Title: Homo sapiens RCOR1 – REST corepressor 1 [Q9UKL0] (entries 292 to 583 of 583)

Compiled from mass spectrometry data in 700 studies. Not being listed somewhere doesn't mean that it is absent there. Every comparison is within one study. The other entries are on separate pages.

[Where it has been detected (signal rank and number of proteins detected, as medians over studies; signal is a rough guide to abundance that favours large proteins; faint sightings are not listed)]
* WM239A cells | #3300 of 7200 (1 study)
* Calu-3 cells | #3400 of 7400 (2 studies, 2300 to 4500)
* HCCLM3 cells | #3000 of 5800 (1 study)
* A549-ACE2 cells | #2800 of 5100 (3 studies, 2000 to 3000)
* VCaP cells | #3100 of 6300 (2 studies, 2600 to 3700)
* HMy2.C1R cells | #3500 of 7700 (1 study)
* monocytes | #2500 of 3900 (1 study)
* myotubes | #2800 of 4800 (1 study)
* breast | #3000 of 5900 (1 study)
* breast tumor | #2700 of 4700 (4 studies, 2000 to 4400)
* intermediate monocytes | #2600 of 4100 (1 study)
* esophagus | #2300 of 3400 (3 studies, 930 to 3000)
* hTERT RPE-1 cells | #3500 of 7800 (2 studies, 3200 to 3900)
* Ewing sarcoma cells | #3400 of 7300 (1 study)
* ovarian tumor | #3600 of 8100 (2 studies, 3200 to 4100)
* OVCAR-8 cells | #3200 of 6300 (2 studies, 2700 to 3700)
* skin fibroblasts | #2500 of 3800 (1 study)
* MM.1S cells | #3400 of 6900 (4 studies, 2400 to 4600)
* A549-ACE2 cells (Homo sapiens with Severe acute respiratory syndrome coronavirus 2) | #3000 of 5200 (3 studies, 2400 to 3000)
* Capan-2 cells | #2900 of 4900 (1 study)
* SW1990 cells | #3500 of 7000 (1 study)
* HFFF-TERT fibroblasts (Homo sapiens with Vaccinia virus) | #3500 of 6900 (2 studies, 3200 to 3700)
* HFFF-TERT fibroblasts | #3400 of 6900 (2 studies, 3300 to 3600)
* NCI-H1975 cells | #3100 of 5500 (2 studies, 2100 to 4100)
* SK-MEL-28 cells | #4300 of 11000 (1 study)
* AMO-1 cells | #3000 of 5300 (1 study)
* 143B cells | #2800 of 4500 (1 study)
* fibroblasts | #3600 of 7300 (3 studies, 2900 to 4000)
* AGS cells | #3000 of 5300 (3 studies, 2900 to 3500)
* CuFi-5 cells | #2500 of 3700 (1 study)
* cerebral organoids | #3500 of 7200 (4 studies, 3100 to 3800)
* HT-29 cells | #3800 of 8300 (4 studies, 2800 to 4100)
* cortical organoids | #3100 of 5400 (2 studies, 2700 to 3500)
* HPAC cells | #3300 of 6100 (1 study)
* MFM223 and MDA-MB-231 cells | #3500 of 6900 (1 study)
* Huh1 cells | #3200 of 5900 (2 studies, 2500 to 3900)
* DAOY cells | #3200 of 5900 (2 studies)
* lung | #3900 of 8800 (3 studies, 2400 to 6000)
* double-positive cells | #3200 of 5800 (1 study)
* MDA-MB-415 cells | #2700 of 4000 (1 study)
* OKF6/TERT1 cells | #2800 of 4100 (1 study)
* liver metastasis | #3600 of 7000 (1 study)
* tumor | #3400 of 6200 (1 study)
* pelvis | #3200 of 5400 (1 study)
* AML blasts | #3300 of 5800 (2 studies, 3000 to 3500)
* neurons | #3300 of 5800 (1 study)
* iPSC-derived cardioids | #2900 of 4600 (1 study)
* ovarian clear cell carcinoma cells | #3400 of 6100 (1 study)
* urothelial cells (Homo sapiens with BK polyomavirus) | #3800 of 7500 (1 study)
* IGROV1 cells | #3200 of 5200 (1 study)
* KM12SM cells | #3600 of 6700 (1 study)
* 1BR3-hTERT cells | #3800 of 7400 (1 study)
* Huh7 cells (Homo sapiens with MERS coronavirus) | #3700 of 6900 (1 study)
* glioma stem cells | #4100 of 8500 (2 studies, 4000 to 4200)
* urothelial cells | #3900 of 7500 (1 study)
* microglia | #3800 of 7200 (1 study)
* lymphoma cell lines | #4300 of 9100 (1 study)
* A549-ACE2 cells (Homo sapiens with Severe acute respiratory syndrome-related coronavirus) | #3100 of 4800 (1 study)
* HUVEC | #4200 of 8900 (2 studies, 3500 to 5000)
* CD4+ T cells | #4000 of 7700 (2 studies)
* pancreatic tumor | #4100 of 8200 (2 studies, 3600 to 4600)
* liver | #3700 of 6600 (2 studies, 2700 to 4700)
* ARPE-19 cells | #4100 of 8300 (1 study)
* SK-MEL-2 cells | #3700 of 6600 (1 study)
* HFF-1 cells | #3800 of 7200 (2 studies, 3200 to 4500)
* induced neurons | #4000 of 7600 (3 studies, 3400 to 6100)
* Huh7 xenograft tumor (Homo sapiens with Mus musculus) | #3000 of 4400 (1 study)
* MEG-01 cells | #3900 of 7300 (2 studies, 2800 to 5000)
* BLM cells | #4000 of 7700 (1 study)
* pleura | #3400 of 5500 (1 study)
* pancreatic neuroendocrine neoplasm | #3900 of 7000 (1 study)
* melanoma cells | #4000 of 7400 (1 study)
* dermal microvascular endothelial cells | #3800 of 6700 (2 studies, 3700 to 3900)
* colorectal adenoma | #3700 of 6300 (2 studies, 2700 to 4700)
* peripheral blood mononuclear cells | #3600 of 6100 (2 studies, 3000 to 4300)
* HUVEC-CS cells | #3600 of 5900 (1 study)
* N/TERT keratinocytes | #3200 of 4700 (1 study)
* skin organoid epidermis | #3900 of 7100 (1 study)
* HFFF2 cells (Homo sapiens with Human betaherpesvirus 5) | #3900 of 6800 (1 study)
* fibroblasts (Homo sapiens with Murine respirovirus) | #4000 of 7300 (1 study)
* SD-1 cells | #3600 of 5700 (1 study)
* CaOV3 cells | #3300 of 5000 (1 study)
* SK-N-SH cells (Homo sapiens with Severe acute respiratory syndrome coronavirus 2) | #3200 of 4600 (1 study)
* DKFZ-BT66 cells | #3600 of 5700 (1 study)
* placenta barrier model | #4000 of 7000 (1 study)
* foreskin fibroblasts | #3300 of 4800 (1 study)
* iPSC-derived dopaminergic neurons | #4400 of 8800 (1 study)
* LGG275 astrocytoma cells | #3500 of 5300 (1 study)
* differentiated neural progenitor cells | #3700 of 5900 (1 study)
* skull | #3400 of 5100 (1 study)
* BT40 cells | #3200 of 4600 (1 study)
* SK-MEL-147 cells | #4300 of 8000 (1 study)
* jejunal enteroids | #3900 of 6700 (1 study)
* organotypic epidermis | #3900 of 6700 (1 study)
* T cells | #3500 of 5400 (1 study)
* 2-cell embryo | #3800 of 6100 (1 study)
* HFFF-TERT fibroblasts (Homo sapiens with Human betaherpesvirus 5) | #4200 of 7800 (1 study)
* A549 cells (Homo sapiens with Influenza B virus) | #3500 of 5300 (1 study)
* fibroblasts (Homo sapiens with human cytomegalovirus) | #3900 of 6600 (1 study)
* pluripotent stem cells | #3700 of 5600 (1 study)
* medulloblastoma tumor | #4500 of 8300 (1 study)
* DKFZ-BT40 cells | #3700 of 5600 (1 study)
* pancreatic islets | #4100 of 6900 (1 study)
* colorectal tumor | #4500 of 8000 (2 studies, 4200 to 4800)
* dermal fibroblasts | #4000 of 6400 (3 studies, 3000 to 5200)
* pelvis bone marrow | #3800 of 5500 (1 study)
* induced hepatocytes | #3900 of 5900 (1 study)
* heart left ventricle | #3800 of 5500 (1 study)
* cancer-associated fibroblasts | #4200 of 6700 (2 studies)
* renal proximal tubular epithelial cells (Homo sapiens with BK polyomavirus) | #4500 of 7500 (1 study)
* KM12C cells | #4300 of 6800 (1 study)
* RC-K8 cells | #4600 of 7800 (1 study)
* K029A cells | #4200 of 6600 (1 study)
* umbilical vein endothelial cells | #4100 of 6200 (2 studies, 4000 to 4200)
* renal proximal tubular epithelial cells | #4500 of 7500 (1 study)
* kidney tubular epithelial cells | #5000 of 9200 (1 study)
* lung tumor | #4300 of 6800 (2 studies)
* SW1463 cells | #4900 of 8600 (1 study)
* intestinal organoid monolayers (Homo sapiens with microbial community) | #4200 of 6300 (1 study)
* iPSC-derived endothelial cells | #4400 of 6700 (1 study)
* iPSC-derived retinal pigment epithelium | #4700 of 7600 (1 study)
* embryoid bodies | #4600 of 7200 (1 study)
* pancreas | #4400 of 6400 (2 studies, 4300 to 4400)
* A-498 cells | #4700 of 7400 (1 study)
* mesenchymal stem cells | #4600 of 6900 (2 studies, 3900 to 5200)
* Hep3B2.1-7 cells | #4500 of 6600 (1 study)
* jejunal mucosa | #4500 of 6400 (1 study)
* brain endothelial cells | #5200 of 8500 (1 study)
* SNU-423 cells | #4600 of 6600 (1 study)
* exocrine pancreas | #4600 of 6700 (1 study)
* liver sinusoidal endothelial cells | #4700 of 6800 (1 study)
* articular chondrocytes | #4900 of 7200 (1 study)
* IMR-90 cells | #5000 of 7500 (1 study)
* aortic endothelial cells | #5400 of 8600 (1 study)
* lung endothelial cells | #5600 of 8500 (1 study)
* cardiac endothelial cells | #5600 of 8400 (1 study)
* kidney endothelial cells | #5700 of 8500 (1 study)
* liver endothelial cells | #5800 of 8400 (1 study)

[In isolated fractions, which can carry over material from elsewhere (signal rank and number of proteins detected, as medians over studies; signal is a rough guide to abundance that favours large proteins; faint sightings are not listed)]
* JEG-3 cells, extracellular vesicles | #230 of 1600 (1 study)
* HEK293F cells, nucleus | #520 of 5100 (1 study)
* BEAS-2B cells, nucleus | #490 of 3600 (1 study)
* KBM-7 cells, chromatin | #780 of 3200 (1 study)
* pancreatic cancer cell lines, nucleus | #760 of 2800 (1 study)
* HEK293 cells, chromatin | #1100 of 4500 (1 study)
* Huh7 cells, nucleus | #1100 of 4200 (1 study)
* RPE1 cells, chromatin | #1200 of 4600 (1 study)
* fibroblasts, nucleus (Homo sapiens with Murine respirovirus) | #1400 of 6600 (1 study)
* fibroblasts, nucleus | #1600 of 6600 (1 study)
* K562 cells, NP-40-soluble fraction | #1500 of 5400 (1 study)
* naive pluripotent stem cells, chromatin | #1500 of 5600 (1 study)

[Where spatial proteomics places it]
* nucleus | NCI-H1568 cells, NCI-H1975 cells, NCI-H2009 cells, NCI-H727 cells, Flp-In 293 cells, liver, HEK293 cells, SGBS adipocytes, U2OS cells, THP-1 cells, iNeurons, CFBE41o- cells
* nucleosol | HCC827 cells, MCF7 cells, NCI-H322 cells

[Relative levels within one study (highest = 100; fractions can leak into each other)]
* bone cancer cell lines 100, esophagus cancer cell lines 69, upper aerodigestive tract cancer cell lines 67, urinary tract cancer cells 64, down to kidney cancer cell lines 32
* MCF7 cells 100, LCC2 cells 92, HCC1187 cells 82, HCC70 cells 71, down to BT-549 cells 51
* MCF7 cells 100, HCC1419 cells 65, T47D cells 64, SUM149PT cells 58, down to MDA-MB-157 cells 43
* RKO cells 100, HT-29 cells 68, induced pluripotent stem cells 45
* embryoid bodies 100, embryonic stem cells 56, foreskin fibroblasts 47
* HEL92.1.7 cells 100, THP-1 cells 97, SET-2 cells 97, ML-2 cells 93, down to SD-1 cells 22
* Jurkat cells 100, CAL-33 cells 60, HEK293T cells 48, SK-N-AS cells 48
* MCF7 cells 100, K562 cells 71, NCI-H2030 cells 63, Jurkat cells 57, down to SK-MEL-2 cells 29
* PANC-1 cells 100, AsPC-1 cells 84, Panc 10.05 cells 77, MIA PaCa-2 cells 67, down to SW1990 cells 54
* fractions of neural stem cells: nucleus 100, whole 25, cytosol 15
* fractions of HEK293T cells: whole 100, microsomes 72, REEP5-positive ER membrane vesicles 53

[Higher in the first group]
* HIV-1 and SARS-CoV-2 co-infection vs mock — primary human brain astrocytes cultured from healthy cortical tissue — 1.5-fold (n=3)
* EBV infection (4 days) vs uninfected — primary B cells isolated from human peripheral blood and cultured — 1.3-fold (n=3)
* EBV infection (7 days) vs uninfected — primary B cells isolated from human peripheral blood and cultured — 1.3-fold (n=3)
* triple-negative breast tumor vs matched adjacent non-tumor tissue — surgically resected breast tissue from patients with triple-negative breast cancer — 2-fold (n=9)
* 3D culture vs 2D culture — human C3A hepatocellular carcinoma cells — 1.6-fold (n=3)
* embryoid body differentiation vs undifferentiated stem cells — embryoid bodies differentiated from human HS980 embryonic stem cells vs human HS980 embryonic stem cells — 1.8-fold (n=3)
* invasive carcinoma vs FOXJ1-negative epithelium — laser-microdissected epithelial cells from human fallopian tube lesions and high-grade serous carcinoma — 1.6-fold (n=6)
* MLN4924 (2 µM, 24 h) vs DMSO — human HEK293T cells — 1.5-fold (n=3)
* HCMV infection (72 h) vs mock, in ZAP knockout cells — human HFF-1 foreskin fibroblasts — 1.7-fold (n=4)
* MG132 (from 2 h after infection) vs no MG132, in vaccinia virus infection at 12 h — human HFFF-TERT fibroblasts — 1.4-fold (n=3)
* induced hepatocytes vs iPSCs, both control — induced hepatocytes differentiated from human iPSCs in culture vs human induced pluripotent stem cells — 1.5-fold (n=5)
* day 4 of differentiation vs day 0 iPSCs — human Ff-I01 iPSCs differentiated into hepatocyte-like cells in 2D culture — 1.6-fold (n=2)
* day 7 of differentiation vs day 0 iPSCs — human Ff-I01 iPSCs differentiated into hepatocyte-like cells in 2D culture — 2.1-fold (n=3)
* day 9 of differentiation vs day 0 iPSCs — human Ff-I01 iPSCs differentiated into hepatocyte-like cells in 2D culture — 1.5-fold (n=3)
* day 11 of differentiation vs day 0 iPSCs — human Ff-I01 iPSCs differentiated into hepatocyte-like cells in 2D culture — 2-fold (n=3)
* day 13 of differentiation vs day 0 iPSCs — human Ff-I01 iPSCs differentiated into hepatocyte-like cells in 2D culture — 1.9-fold (n=3)
* chronic BRAF-inhibitor resistant vs parental, both DMSO-treated — human K029A melanoma cells — 1.6-fold (n=3)
* hepatocellular carcinoma tumor vs adjacent non-tumor tissue — liver tissue from patients with hepatocellular carcinoma — 2.3-fold (n=124)
* day 15 of differentiation vs day 0, wild type — human LUHMES cells differentiated towards neurons in culture — 1.6-fold (n=3)
* large cell neuroendocrine carcinoma vs adenocarcinoma — early-stage non-small cell lung cancer tumours — 1.5-fold (n=10)
* 100 nM crenolanib vs DMSO control — extracellular vesicles secreted by human MOLM-14 acute myeloid leukemia cells — 1.3-fold (n=3)
* 10 nM crenolanib plus 50 nM HPI-1 vs DMSO control — extracellular vesicles secreted by human MOLM-14 acute myeloid leukemia cells — 1.6-fold (n=3)
* day 120 vs day 40 in hSYN1::dTomato+ neurons — hSYN1::dTomato-positive cells FACS-sorted from telencephalic organoids grown from human H9 dual reporter stem cells — 1.7-fold (n=3)
* TNF plus cycloheximide (4 h) vs before treatment — culture supernatant of human THP-1 cells — 5.2-fold (n=4)
* TNF plus cycloheximide (24 h) vs before treatment — culture supernatant of human THP-1 cells — 3.4-fold (n=4)

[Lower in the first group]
* 6 Gy irradiation (48 h) vs untreated, in PBRM1 knockout cells — human 1BR3-hTERT immortalized fibroblasts — 1.4-fold (n=2)
* PeS-9 (4 µM, 48 h) vs DMSO vehicle — human 22Rv1 prostate cancer cells — 1.8-fold (n=3)
* bleomycin (60 ug/mL, 72 h) vs DMSO control — human A549 lung adenocarcinoma cells — 1.7-fold (n=5)
* MitoQ vs untreated — human BE(2)-C MYCN-amplified neuroblastoma cells — 1.7-fold (n=3)
* neurons vs neural progenitor cells — cortical neurons differentiated from human induced pluripotent stem cells vs neural progenitor cells differentiated from human induced pluripotent stem cells — quantified only in NPC (n=6)
* orthochromatic stage vs polychromatophilic stage — FACS-sorted erythroid cells from in vitro differentiation of human CD34+ hematopoietic stem and progenitor cells — 2.2-fold (n=4)
* eosinophilic esophagitis vs healthy control — esophageal epithelial biopsies from adults — 2-fold (n=10)
* IFNα2a vs untreated, in USP18 knockout — human HAP1 cells — quantified only in KO (n=3)
* MVA infection with cytosine arabinoside (18 h) vs mock-infected — human HFFF-TERT telomerase-immortalised foreskin fibroblasts — 1.4-fold (n=2)
* dengue virus 2 infection vs mock, in empty-vector control cells — human Huh7.5 hepatoma cells transduced with lentivirus — 1.5-fold (n=5)
* day 7 vs day 0 of differentiation — human imBMEP-A immortalized bone marrow erythroid progenitor cells — 7.3-fold (n=8)
* replicative senescent vs proliferative — total lysate of human IMR90 lung fibroblasts — 1.7-fold (n=4)
* Inflachromene (5 days) vs untreated — proliferative early-passage human IMR90 lung fibroblasts — 2-fold (n=3)
* serum starvation (0.01% FBS, 1 day) vs complete medium — proliferative early-passage human IMR90 lung fibroblasts — 2-fold (n=3)
* day 14 of neuronal induction vs undifferentiated iPSCs — human iPSC-derived cells carrying doxycycline-inducible NGN2, cultured feeder-free — 1.6-fold (n=3)
* iPSC-derived endothelial cells (day 21) vs undifferentiated iPSCs — human iPSC-derived endothelial cells vs human induced pluripotent stem cells — 2.3-fold (n=3)
* day 7 of neuronal differentiation vs undifferentiated iPSCs — human KOLF2.1J iPSCs differentiated into neurons in culture — 2.5-fold (n=5)
* day 10 of neuronal differentiation vs undifferentiated iPSCs — human KOLF2.1J iPSCs differentiated into neurons in culture — 4-fold (n=5)
* day 14 of neuronal differentiation vs undifferentiated iPSCs — human KOLF2.1J iPSCs differentiated into neurons in culture — 4.8-fold (n=5)
* day 21 of neuronal differentiation vs undifferentiated iPSCs — human KOLF2.1J iPSCs differentiated into neurons in culture — 6.3-fold (n=5)
* day 28 of neuronal differentiation vs undifferentiated iPSCs — human KOLF2.1J iPSCs differentiated into neurons in culture — 3.6-fold (n=5)
* apical-out suspension culture vs Matrigel culture, both in differentiation medium for 6 days — human jejunal enteroids derived from adult stem cells — 2.3-fold (n=4)
* heat shock (0 h recovery) vs mock shock — NP-40-soluble proteins of human K562 cells — 1.5-fold (n=3)
* heat shock (1 h recovery) vs mock shock — NP-40-soluble proteins of human K562 cells — 1.3-fold (n=3)
* heat shock (2 h recovery) vs mock shock — NP-40-soluble proteins of human K562 cells — 1.3-fold (n=3)
* heat shock (3 h recovery) vs mock shock — NP-40-soluble proteins of human K562 cells — 1.4-fold (n=3)
* compound T (48 h) vs DMSO — human LNCaP cells — 1.9-fold (n=3)
* palbociclib (7 days) vs DMSO, in serum-containing medium — human MDA-MB-231 breast cancer cells — 2.2-fold (n=2)
* palbociclib (7 days) vs DMSO, serum-free medium for the last 24 h — human MDA-MB-231 breast cancer cells — 2.1-fold (n=3)
* ZNF217 knockout vs wild type — human RC-K8 lymphoma cell clones — 1.4-fold (n=4)
* day 8 vs day 0 of neuronal induction, 2D culture — human ReNcell neural stem cells differentiated into neurons — 1.8-fold (n=2)
* day 18 vs day 0 of neuronal induction, 2D culture — human ReNcell neural stem cells differentiated into neurons — 1.9-fold (n=2)
* day 8 vs day 0 of neuronal induction, 3D culture — human ReNcell neural stem cells differentiated into neurons — 1.4-fold (n=2)
* 10 µM TBBPA vs DMSO (8 days) — in vitro differentiated human SGBS adipocytes — 1.7-fold (n=4)
* retinoic acid (7 days) vs vehicle — human SH-SY5Y neuroblastoma cells — quantified only in vehicle 7 d (n=3)
* differentiated vs undifferentiated, wild type — human SH-SY5Y neuroblastoma cells — 2.1-fold (n=3)
* differentiation for 10 days vs undifferentiated, wild type — human SH-SY5Y neuroblastoma cells — 2.6-fold (n=3)
* 10-fold excess cysteine vs complete medium (24 h) — human SKBR3 cells — 1.8-fold (n=3)
* MVA infection (12 h) vs mock-infected (12 h) — PMA-differentiated human THP-1 macrophages — 1.4-fold (n=2)
* MVA infection with cytosine arabinoside (12 h) vs mock-infected (12 h) — PMA-differentiated human THP-1 macrophages — 1.3-fold (n=2)
* PMA-differentiated M0 macrophages vs undifferentiated THP-1 monocytes — PMA-differentiated human THP-1 macrophages vs human THP-1 cells — 2.3-fold (n=3)
* TBXT-inhibiting DARPin D4 vs control DARPin E3_5, both with IGFBP3 knockout — human UM-Chor1 chordoma cells expressing Cas9 — 2-fold (n=3)
* etoposide-resistant WERI-ETOR vs parental WERI-RB1 — human WERI-RB1 retinoblastoma cells — 1.7-fold (n=5)
* aging vs control — human WI-38 fibroblast cells — 2.3-fold

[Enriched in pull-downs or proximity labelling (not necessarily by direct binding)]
* 3xFLAG-AMBRA1 pull-down vs 3xFLAG alone, both with pevonedistat — anti-FLAG pull-downs from human BT-12 atypical teratoid rhabdoid tumor cells — quantified only in BT12 AMBRA1 inhibitor (n=5)
* BirA*-GR pull-down vs BirA* alone, both with dexamethasone — BioID streptavidin pull-downs of BirA*-GR from human Flp-In T-REx 293 cells vs streptavidin pull-downs of BirA* control from human Flp-In T-REx 293 cells — 8.4-fold (n=2)
* HDAC1-FLAG pull-down vs control pull-down — anti-FLAG pull-downs from human HAP1 cells — 540-fold (n=3)
* GSE1-V5 pull-down vs untagged control pull-down, both etoposide-treated — anti-V5 pull-downs from human HAP1 cells — 490-fold (n=3)
* SRBD1-HA pull-down vs parental cells without HA tag — anti-HA pull-downs from formaldehyde-crosslinked human HAP1 cells — 4.8-fold (n=4)
* EPOP C-terminal mutant pull-down vs GFP alone — anti-FLAG pull-downs from human HEK293 cells stably expressing FLAG-HA-EPOP vs anti-FLAG pull-downs from human HEK293 cells stably expressing FLAG-HA-GFP — quantified only in EPOP Cterm mutant (n=4)
* EHMT2-BirA*Flag pull-down vs BirA*Flag alone — streptavidin pull-downs from human HEK293 cells — 6.2-fold (n=3)
* BirA*Flag-tLT330 pull-down vs BirA*Flag alone — streptavidin pull-downs from human HEK293 cells — 3.4-fold (n=3)
* tLT330-BirA*Flag pull-down vs BirA*Flag alone — streptavidin pull-downs from human HEK293 cells — 5.2-fold (n=3)
* anti-CCT3 IP vs mock IgG IP, nuclear fraction — pull-downs from the nuclear fraction of DSP-crosslinked human HEK293-F cells — quantified only in nucleus CCT3 (n=4)
* BirA*-LSD1 pull-down vs BirA*-NLS — streptavidin pull-downs from human HEK293T cells transiently expressing BirA* fusion proteins — 25-fold (n=3)
* HDAC1-BirA* pull-down vs BirA*-NLS — streptavidin pull-downs from human HEK293T cells transiently expressing BirA* fusion proteins — 12-fold (n=3)
* BirA*-CoREST1 pull-down vs BirA*-NLS — streptavidin pull-downs from human HEK293T cells transiently expressing BirA* fusion proteins — 3400-fold (n=3)
* BirA*-PHF21A pull-down vs BirA*-NLS — streptavidin pull-downs from human HEK293T cells transiently expressing BirA* fusion proteins — 100-fold (n=3)
* N-terminal BirA-PAX3-FOXO1 proximity labelling vs BirA alone — streptavidin pull-downs of biotinylated proteins from human HEK293T cells — 2.9-fold (n=4)
* C-terminal BirA-PAX3-FOXO1 proximity labelling vs BirA alone — streptavidin pull-downs of biotinylated proteins from human HEK293T cells — 3.6-fold (n=4)
* APEX2-lamin A fusion vs free APEX2 — streptavidin pull-downs of biotinylated proteins from live human HEK293T cells expressing APEX2 constructs — 2.4-fold (n=4)
* anti-G9a pull-down vs control IgG pull-down — immunoprecipitates from human induced pluripotent stem cells — quantified only in G9a IP (n=3, technical repeats)
* GFP-LSD1 pull-down vs control pull-down — anti-GFP pull-downs from nuclear extracts of human K562 cells — 1100-fold (n=3)
* MAF long isoform-BioID2-HA pull-down vs myc-BioID2 alone — streptavidin pull-downs of biotinylated proteins from human MCF7 cells — 17-fold (n=2)
* MAF short isoform-BioID2-HA pull-down vs myc-BioID2 alone — streptavidin pull-downs of biotinylated proteins from human MCF7 cells — 13-fold (n=2)
* myc-BioID2-MAF long isoform pull-down vs myc-BioID2 alone — streptavidin pull-downs of biotinylated proteins from human MCF7 cells — 17-fold (n=2)
* myc-BioID2-MAF short isoform pull-down vs myc-BioID2 alone — streptavidin pull-downs of biotinylated proteins from human MCF7 cells — 22-fold (n=2)
* anti-ER pull-down vs rabbit IgG, both DMSO-treated — RIME pull-downs from human MCF7 cells — 7.9-fold (n=4)
* anti-ER pull-down vs rabbit IgG, both Nutlin-treated — RIME pull-downs from human MCF7 cells — 5.2-fold (n=4)
* C/EBPα p30-BirA vs BirA alone — neutravidin pull-downs of biotinylated proteins from human NB4 cells expressing BirA ligase — 2.6-fold (n=4)
* HA-NPHP4 wild-type pull-down vs HA-GFP alone — anti-HA pull-downs from human SK-N-BE2 neuroblastoma cells expressing HA-tagged proteins — quantified only in NPHP4 WT (n=4)
* HA-NPHP4 S862N pull-down vs HA-GFP alone — anti-HA pull-downs from human SK-N-BE2 neuroblastoma cells expressing HA-tagged proteins — quantified only in NPHP4 S862N (n=4)
* XPC-GFP pull-down vs GFP-NLS pull-down, both UV-C irradiated — anti-GFP pull-downs from human U2OS (FRT) XPC-knockout cells expressing GFP-tagged proteins — 6.3-fold (n=4)
* anti-SUMO2/3 IP vs control IgG IP, in wild-type cells — immunoprecipitates from human U2OS cells — quantified only in WT SUMO2/3 IP (n=3)
* anti-SUMO2/3 IP vs control IgG IP, in SENP3 knockout cells — immunoprecipitates from human U2OS cells — quantified only in KO SUMO2/3 IP (n=3)
* TRF2 ChIP vs IgG ChIP — anti-telomere-factor ChIP pull-downs of crosslinked chromatin from human U2OS cells — quantified only in TRF2 ChIP (n=4)
* TRF2 ChIP vs IgG ChIP — anti-TRF2 ChIP from crosslinked human U2OS cells vs anti-IgG ChIP from crosslinked human U2OS cells — quantified only in TRF2 ChIP (n=4)
* MCL1 pull-down vs control IgG, in control siRNA cells — immunoprecipitates from human U2OS cells — quantified only in MCL1 IP, control siRNA (n=3)
* MCL1 pull-down vs control IgG, in HUWE1 siRNA cells — immunoprecipitates from human U2OS cells — quantified only in MCL1 IP, HUWE1 knockdown (n=3)
* SUMO2/3 pull-down vs IgG control pull-down, vehicle-treated — RIME chromatin pull-downs from human VCaP cells — 54-fold (n=3)
* AR pull-down vs normal rabbit serum control pull-down, both with DHT for 2 h — RIME chromatin pull-downs from human VCaP cells — quantified only in AR DMSO DHT (n=3)

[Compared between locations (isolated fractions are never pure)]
* cancer-associated fibroblasts vs cancer cell lines — Homo sapiens — 2-fold lower (n=3)
* nucleus vs cytosol, resting cells — Homo sapiens CD4+ T cells — 3.2-fold higher (n=3)
* nucleus vs cytoplasm in mock-infected cells — Homo sapiens cultured cells — 12-fold higher (n=4)
* foreskin fibroblasts vs H9 embryonic stem cells — Homo sapiens — 1.3-fold lower (n=3)
* nuclear vs cytoplasmic fraction, mock-infected — Homo sapiens foreskin fibroblasts — 11-fold higher (n=3)
* nuclear fraction vs cytoplasmic fraction — Homo sapiens HEK293F cells — 19-fold higher (n=4)
* microsomes vs cell lysate — human HEK293T cells expressing cleavable epitope-tagged REEP5 — 1.5-fold lower (n=3)
* HUVECs vs iPSCs — Homo sapiens — 3.1-fold lower (n=3)
* KURAMOCHI vs NIHOVCAR3 cells — Homo sapiens — 2.4-fold lower (n=6)
* nucleus vs whole cell input — human neural stem cells — 3.6-fold higher (n=4)
* nucleus vs cytosol — human neural stem cells — 6-fold higher (n=4)
* RKO cells vs iPSCs — Homo sapiens — 2.2-fold higher (n=3)

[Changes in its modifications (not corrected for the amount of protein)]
* K14 acetylation (Q9UKL0): MS-275 (3 µM, 6 h) vs untreated — human HAP1 cells — 3.3-fold higher (n=3)
* K14 acetylation (Q9UKL0): MS-275 (3 µM, 24 h) vs untreated — human HAP1 cells — 5.7-fold higher (n=3)
* K14 acetylation (Q9UKL0): catalytically inactive HDAC2 transgene vs wild type — human HAP1 cells — 1.8-fold higher (n=3)
* K14 acetylation (Q9UKL0): HDAC2 knockout with catalytically inactive HDAC2 vs wild type — human HAP1 cells — 2.2-fold higher (n=3)
* S127 phosphorylation (Q9UKL0): vvDD-IL2 vaccinia virus infection vs mock — human PANC-1 pancreatic carcinoma cells — 1.9-fold lower (n=4)
* S260 phosphorylation (Q9UKL0): MRTX1257 (72 h) vs DMSO — human NCI-H358 lung cancer cells — 1.3-fold lower (n=4)
* S260 phosphorylation (Q9UKL0): LB-100 (4 µM, 12 h) vs untreated — human SW-480 colorectal adenocarcinoma cells — 1.6-fold lower (n=4)
* S460 phosphorylation (Q9UKL0): cisplatin for 24 h vs untreated, V5 control cells — human OVCAR5 ovarian cancer cells — 2.1-fold lower (n=4)
* S460 phosphorylation (Q9UKL0): cisplatin for 24 h vs untreated, V5-CT45 cells — human OVCAR5 ovarian cancer cells — 2.2-fold lower (n=4)
* S460 phosphorylation (Q9UKL0): 4 days vs 0 min of differentiation — human pluripotent stem cells differentiating into cerebral organoids — 1.4-fold higher (n=4)
* S464 phosphorylation (Q9UKL0): 10% serum (10 min) vs untreated — human HepG2 cells — 3.9-fold lower (n=4)